**LPC 22:4_0:0**

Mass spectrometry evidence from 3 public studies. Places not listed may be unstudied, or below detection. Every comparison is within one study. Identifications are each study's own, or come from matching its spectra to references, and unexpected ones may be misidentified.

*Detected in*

* blood plasma (Homo sapiens) [2 studies]
* blood plasma (Mus musculus) [1 study]

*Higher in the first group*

* blood plasma of male C57BL/6 mice | high-fat diet for 10 weeks vs chow diet, both in adult mice | 3.1-fold (n=10)